## Glutathione S-transferase S1 (GstS1), Drosophila melanogaster [P41043]

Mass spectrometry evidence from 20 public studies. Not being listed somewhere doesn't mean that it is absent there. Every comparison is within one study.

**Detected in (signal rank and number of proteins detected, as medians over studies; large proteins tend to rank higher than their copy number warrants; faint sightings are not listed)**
- testis: no. 4 of 5700 (1 study)
- flight muscle: no. 25 of 2200 (1 study)
- whole body: no. 36 of 2500 (4 studies, 25 to 48)
- prepupa: no. 260 of 6900 (1 study)
- preblastoderm embryo extract: no. 200 of 2500 (1 study)
- male accessory gland: no. 170 of 1500 (1 study)
- midgut: no. 270 of 1900 (2 studies, 180 to 360)
- larva: no. 450 of 5100 (2 studies, 260 to 640)
- head: no. 500 of 4600 (4 studies, 370 to 1700)
- embryo: no. 300 of 1600 (1 study)
- trachea: no. 420 of 700 (1 study)

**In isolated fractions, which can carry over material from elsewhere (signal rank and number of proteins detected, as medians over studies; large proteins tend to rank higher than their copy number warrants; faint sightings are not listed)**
- brain, mitochondria: no. 500 of 2000 (1 study)

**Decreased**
- salm knockdown vs wild type [indirect flight muscles of adult Drosophila melanogaster]: 3.9x (n=2)

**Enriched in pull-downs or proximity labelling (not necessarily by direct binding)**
- H2A.Z-FlagHA pull-down vs control pull-down [anti-FLAG pull-downs from Drosophila melanogaster ovaries]: quantified only in H2A.Z bait (n=3)

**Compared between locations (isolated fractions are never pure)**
- jump muscle vs flight muscle [Drosophila melanogaster]: 18x lower (n=2)